# Gls, glutaminase in Mesocricetus auratus [A0A3Q0DA43]

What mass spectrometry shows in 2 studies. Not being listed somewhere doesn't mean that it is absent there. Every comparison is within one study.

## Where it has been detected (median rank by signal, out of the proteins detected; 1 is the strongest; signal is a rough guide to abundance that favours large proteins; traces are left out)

* inferior colliculus — no. 260 of 5000 (1 study)
* BHK-21 cells — no. 4300 of 7000 (1 study)

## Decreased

* 4 °C cold exposure vs 37 °C — hamster BHK-21 fibroblast cells — 1.5× (n=4)